## SLC50A1 Sugar transporter SWEET1 in Homo sapiens

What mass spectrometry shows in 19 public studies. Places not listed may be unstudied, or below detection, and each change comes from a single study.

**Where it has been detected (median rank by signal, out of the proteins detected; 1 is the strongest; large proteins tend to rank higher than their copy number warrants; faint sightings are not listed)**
  intestinal epithelial cell monolayers; #2100 of 5500 (1 study)
  jejunal enterocytes; #2300 of 6200 (1 study)
  jejunal enteroids; #2600 of 6700 (1 study)
  hepatic stellate cells; #3400 of 6400 (1 study)
  T47D cells; #3600 of 6900 (1 study)
  jejunal mucosa; #3500 of 6400 (1 study)
  enteroids; #4000 of 6300 (1 study)
  mobilized peripheral blood CD34+ cells; #4700 of 8300 (1 study)
  colon organoids; #4500 of 7400 (1 study)
  liver sinusoidal endothelial cells; #4500 of 6800 (1 study)
  MCF7 cells; #4500 of 6900 (1 study)
  transplanted colon organoids; #4600 of 6700 (1 study)
  NCI-H660 cells; #5500 of 9500 (1 study)
  leukemic stem/progenitor cells; #5400 of 7800 (1 study)
  HT-29 cells; #6100 of 9400 (2 studies, 5600 to 6500)

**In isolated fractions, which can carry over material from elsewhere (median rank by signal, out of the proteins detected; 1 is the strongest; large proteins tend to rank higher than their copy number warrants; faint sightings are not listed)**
  Caco-2 cells, membranes; #640 of 2600 (1 study)

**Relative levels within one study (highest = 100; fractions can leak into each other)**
  Caco-2 cells membranes 100, SK-BR-3 cells membranes 35, PNT2 cells membranes 14

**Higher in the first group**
  differentiated cells vs stem cells, in differentiated epithelial cells of human colon organoids grown in vitro vs stem cells of human colon organoids grown in vitro: 1.6× (n=3)
  10 µM DUBTAC A1 (48 h) vs DMSO, in human Huh7 cells: 2.5× (n=3)
  10 mM FAC with copper vs 10 mM FAC alone, in human Huh7 hepatoma cells: 1.6× (n=4)
  Inflachromene (5 days) vs untreated, in proliferative early-passage human IMR90 lung fibroblasts: quantified only in Inflachromene (n=3)
  serum starvation (0.01% FBS, 1 day) vs complete medium, in proliferative early-passage human IMR90 lung fibroblasts: 2.2× (n=3)
  10 nM R1881 vs ethanol vehicle, in human LNCaP cells grown in charcoal-stripped serum medium: 3.7× (n=3)
  IFN-γ (48 h) vs no IFN-γ, both with PTP4A1 siRNA, in human NCI-H1944 lung adenocarcinoma cells: 1.8× (n=3)
  10 µM TBBPA vs DMSO (8 days), in in vitro differentiated human SGBS adipocytes: 2× (n=4)

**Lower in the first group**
  replicative senescent vs proliferative, both ATP-supplemented, in NP-40-soluble fraction of human IMR90 lung fibroblasts: 2.5× (n=4)
  CL1-5 cell line vs CL1-0 cell line, in membrane proteins from human lung adenocarcinoma cell lines: 3.2× (n=3)
  squamous cell carcinoma vs adenocarcinoma, in early-stage non-small cell lung cancer tumours: 1.3× (n=32)

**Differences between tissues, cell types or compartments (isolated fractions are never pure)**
  milk fat globule membrane fraction vs intact milk fat globules, in washed milk fat globules from human breast milk: 3.8× higher (n=12)
  hepatic stellate cells vs hepatocytes, in Homo sapiens: 6.2× higher (n=3)